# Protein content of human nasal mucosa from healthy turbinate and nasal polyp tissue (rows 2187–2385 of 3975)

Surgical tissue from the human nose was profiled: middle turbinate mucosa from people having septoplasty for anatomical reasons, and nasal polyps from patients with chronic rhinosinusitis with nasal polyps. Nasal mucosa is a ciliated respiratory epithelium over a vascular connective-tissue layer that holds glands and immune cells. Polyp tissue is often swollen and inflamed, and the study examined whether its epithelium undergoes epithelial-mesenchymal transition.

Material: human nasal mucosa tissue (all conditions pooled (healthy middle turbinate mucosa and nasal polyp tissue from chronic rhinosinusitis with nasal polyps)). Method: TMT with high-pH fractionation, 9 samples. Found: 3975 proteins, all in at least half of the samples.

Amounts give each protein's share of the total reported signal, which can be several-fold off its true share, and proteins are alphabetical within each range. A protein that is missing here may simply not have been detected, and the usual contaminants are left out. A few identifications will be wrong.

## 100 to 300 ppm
ACAP1 Arf-GAP with coiled-coil, ANK repeat and PH domain-containing protein 1
AP3S1 AP-3 complex subunit sigma-1
ATP5IF1 ATPase inhibitor, mitochondrial
CHMP1A Charged multivesicular body protein 1a
CSTF3 Cleavage stimulation factor subunit 3
CTNNAL1 Alpha-catulin
DHRS7 Dehydrogenase/reductase SDR family member 7
EHBP1L1 EH domain-binding protein 1-like protein 1
EIF4H Eukaryotic translation initiation factor 4H
FHIP2A FHF complex subunit HOOK interacting protein 2A
GAPVD1 GTPase-activating protein and VPS9 domain-containing protein 1
GBP4 Guanylate-binding protein 4
GCLC Glutamate--cysteine ligase catalytic subunit
GGCT Gamma-glutamylcyclotransferase
GUCY1A1 Guanylate cyclase soluble subunit alpha-1
HIP1 Huntingtin-interacting protein 1
IFT27 Intraflagellar transport protein 27 homolog
INPPL1 Phosphatidylinositol 3,4,5-trisphosphate 5-phosphatase 2
LAS1L Ribosomal biogenesis protein LAS1L
MIX23 Protein MIX23
MRPL46 Large ribosomal subunit protein mL46
MRPS34 Small ribosomal subunit protein mS34
MSH2 DNA mismatch repair protein Msh2
NDUFA13 NADH dehydrogenase [ubiquinone] 1 alpha subcomplex subunit 13
NR3C1 Glucocorticoid receptor
NUP50 Nuclear pore complex protein Nup50
PHF5A PHD finger-like domain-containing protein 5A
PLEKHF2 Pleckstrin homology domain-containing family F member 2
PTMS Parathymosin
PURA Transcriptional activator protein Pur-alpha
RBM4 RNA-binding protein 4
ROR2 Tyrosine-protein kinase transmembrane receptor ROR2
RPL14 Large ribosomal subunit protein eL14
RPS20 Small ribosomal subunit protein uS10
RPS27 Small ribosomal subunit protein eS27
SEC11A Signal peptidase complex catalytic subunit SEC11A
SEC62 Translocation protein SEC62
SLC39A11 Zinc transporter ZIP11
SNX3 Sorting nexin-3
SOD3 Extracellular superoxide dismutase [Cu-Zn]
SORL1 Sortilin-related receptor
SPCS3 Signal peptidase complex subunit 3
STRN4 Striatin-4
TEX10 Testis-expressed protein 10
TGFBRAP1 Transforming growth factor-beta receptor-associated protein 1
TOM1 Target of Myb1 membrane trafficking protein
UBA5 Ubiquitin-like modifier-activating enzyme 5
UMPS Uridine 5'-monophosphate synthase
VPS51 Vacuolar protein sorting-associated protein 51 homolog

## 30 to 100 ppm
AARS2 Alanine--tRNA ligase, mitochondrial
ABCC1 Multidrug resistance-associated protein 1
ABI1 Abl interactor 1
ACE Angiotensin-converting enzyme
ACP1 Low molecular weight phosphotyrosine protein phosphatase
ADAM10 Disintegrin and metalloproteinase domain-containing protein 10
ADIRF Adipogenesis regulatory factor
AHNAK2 Protein AHNAK2
AIF1 Allograft inflammatory factor 1
AIMP2 Aminoacyl tRNA synthase complex-interacting multifunctional protein 2
ANO10 Anoctamin-10
AP3M1 AP-3 complex subunit mu-1
APOC2 Apolipoprotein C-II
ARFGAP2 ADP-ribosylation factor GTPase-activating protein 2
ARFIP1 Arfaptin-1
ARL3 ADP-ribosylation factor-like protein 3
ARL8A ADP-ribosylation factor-like protein 8A
ASAP1 Arf-GAP with SH3 domain, ANK repeat and PH domain-containing protein 1
ASH2L Set1/Ash2 histone methyltransferase complex subunit ASH2
ATOX1 Copper transport protein ATOX1
ATP6V1H V-type proton ATPase subunit H
BCAP29 B-cell receptor-associated protein 29
BDH1 D-beta-hydroxybutyrate dehydrogenase, mitochondrial
BRIX1 Ribosome biogenesis protein BRX1 homolog
C2CD5 C2 domain-containing protein 5
C8B Complement component C8 beta chain
CAPZA1 F-actin-capping protein subunit alpha-1
CASP3 Caspase-3
CAVIN3 Caveolae-associated protein 3
CCDC91 Coiled-coil domain-containing protein 91
CHP1 Calcineurin B homologous protein 1
CLSTN1 Calsyntenin-1
COG8 Conserved oligomeric Golgi complex subunit 8
COMMD5 COMM domain-containing protein 5
COX6B1 Cytochrome c oxidase subunit 6B1
CRIP1 Cysteine-rich protein 1
DCPS m7GpppX diphosphatase
DCUN1D1 DCN1-like protein 1
DDX42 ATP-dependent RNA helicase DDX42
DDX50 ATP-dependent RNA helicase DDX50
DHX30 ATP-dependent RNA helicase DHX30
DNM3 Dynamin-3
DOCK10 Dedicator of cytokinesis protein 10
DPP7 Dipeptidyl peptidase 2
DTNB Dystrobrevin beta
DYM Dymeclin
ECHDC1 Ethylmalonyl-CoA decarboxylase
EHHADH Peroxisomal bifunctional enzyme
EIF3G Eukaryotic translation initiation factor 3 subunit G
EIF3K Eukaryotic translation initiation factor 3 subunit K
ERO1A ERO1-like protein alpha
FKBP8 Peptidyl-prolyl cis-trans isomerase FKBP8
FNBP1 Formin-binding protein 1
FNBP1L Formin-binding protein 1-like
GALNT6 Polypeptide N-acetylgalactosaminyltransferase 6
GATD3B Putative glutamine amidotransferase-like class 1 domain-containing protein 3B, mitochondrial
GM2A Ganglioside GM2 activator
GNB1 Guanine nucleotide-binding protein G(I)/G(S)/G(T) subunit beta-1
GNG11 Guanine nucleotide-binding protein G(I)/G(S)/G(O) subunit gamma-11
GNS N-acetylglucosamine-6-sulfatase
GZMA Granzyme A
HEATR3 HEAT repeat-containing protein 3
HEXIM1 Protein HEXIM1
HLA-E HLA class I histocompatibility antigen, alpha chain E
HLA-F HLA class I histocompatibility antigen, alpha chain F
HMGB2 High mobility group protein B2
HMGN4 High mobility group nucleosome-binding domain-containing protein 4
HSPA14 Heat shock 70 kDa protein 14
HSPB6 Heat shock protein beta-6
IGKV3-20 Immunoglobulin kappa variable 3-20
IMPDH1 Inosine-5'-monophosphate dehydrogenase 1
INSR Insulin receptor
IRF4 Interferon regulatory factor 4
ISOC1 Isochorismatase domain-containing protein 1
MCM3 DNA replication licensing factor MCM3
MMRN1 Multimerin-1
MPST 3-mercaptopyruvate sulfurtransferase
MRPL1 Large ribosomal subunit protein uL1m
MRPL37 Large ribosomal subunit protein mL37
NCBP2 Nuclear cap-binding protein subunit 2
NCKAP1L Nck-associated protein 1-like
NDUFS2 NADH dehydrogenase [ubiquinone] iron-sulfur protein 2, mitochondrial
NENF Neudesin
NF2 Merlin
NIP7 60S ribosome subunit biogenesis protein NIP7 homolog
NOB1 RNA-binding protein NOB1
NOTCH2 Neurogenic locus notch homolog protein 2
OCIAD1 OCIA domain-containing protein 1
OGT UDP-N-acetylglucosamine--peptide N-acetylglucosaminyltransferase 110 kDa subunit
OPTN Optineurin
OS9 Protein OS-9
OSBPL9 Oxysterol-binding protein-related protein 9
P4HA1 Prolyl 4-hydroxylase subunit alpha-1
PAXX Protein PAXX
PCCB Propionyl-CoA carboxylase beta chain, mitochondrial
PGRMC1 Membrane-associated progesterone receptor component 1
PHF6 PHD finger protein 6
PHKB Phosphorylase b kinase regulatory subunit beta
PIGO GPI ethanolamine phosphate transferase 3, catalytic subunit
PIP4K2A Phosphatidylinositol 5-phosphate 4-kinase type-2 alpha
PLCB1 1-phosphatidylinositol 4,5-bisphosphate phosphodiesterase beta-1
PLTP Phospholipid transfer protein
PLXDC2 Plexin domain-containing protein 2
PPBP Platelet basic protein
PPM1A Protein phosphatase 1A
PRKCB Protein kinase C beta type
PTER N-acetyltaurine hydrolase
PUS1 Pseudouridylate synthase 1 homolog
PYGM Glycogen phosphorylase, muscle form
RABL3 Rab-like protein 3
RANBP1 Ran-specific GTPase-activating protein
RARRES1 Retinoic acid receptor responder protein 1
RASAL3 RAS protein activator like-3
RBBP7 Histone-binding protein RBBP7
RBM47 RNA-binding protein 47
RBMXL1 RNA binding motif protein, X-linked-like-1
RHEB GTP-binding protein Rheb
RPL37 Large ribosomal subunit protein eL37
RPP38 Ribonuclease P protein subunit p38
RPS6KA5 Ribosomal protein S6 kinase alpha-5
RRAS Ras-related protein R-Ras
RSL1D1 Ribosomal L1 domain-containing protein 1
SCYL1 N-terminal kinase-like protein
SLC25A22 Mitochondrial glutamate carrier 1
SLC25A6 ADP/ATP translocase 3
SLC35A4 SLC35A4 upstream open reading frame protein
SLC38A10 Solute carrier family 38 member 10
SNRPG Small nuclear ribonucleoprotein G
SNX9 Sorting nexin-9
SRSF10 Serine/arginine-rich splicing factor 10
STUB1 E3 ubiquitin-protein ligase CHIP
SYAP1 Synapse-associated protein 1
SYNGR2 Synaptogyrin-2
SYNJ2BP Synaptojanin-2-binding protein
TARDBP TAR DNA-binding protein 43
TARS2 Threonine--tRNA ligase, mitochondrial
TCEAL4 Transcription elongation factor A protein-like 4
THSD4 Thrombospondin type-1 domain-containing protein 4
TIPRL TIP41-like protein
TMED3 Transmembrane emp24 domain-containing protein 3
TMEM87A Transmembrane protein 87A
TOMM40 Mitochondrial import receptor subunit TOM40 homolog
TRNT1 CCA tRNA nucleotidyltransferase 1, mitochondrial
TSTD1 Thiosulfate:glutathione sulfurtransferase
TYK2 Non-receptor tyrosine-protein kinase TYK2
UBE4A Ubiquitin conjugation factor E4 A
UFSP2 Ufm1-specific protease 2
VIRMA Protein virilizer homolog
XPO7 Exportin-7
ZDHHC13 Palmitoyltransferase ZDHHC13